# PF3D7_0703100, Cytosolic iron-sulfur assembly component 2, putative in Plasmodium falciparum [Q8IC39]

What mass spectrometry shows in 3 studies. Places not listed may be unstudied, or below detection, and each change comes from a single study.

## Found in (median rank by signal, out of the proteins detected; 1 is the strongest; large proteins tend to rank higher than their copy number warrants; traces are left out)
cultured cells [no. 2400 of 3800 (2 studies, 2200 to 2600)]
asexual blood stage (Plasmodium falciparum with Homo sapiens) [no. 3400 of 5900 (1 study)]
gametocytes [no. 2900 of 4300 (1 study)]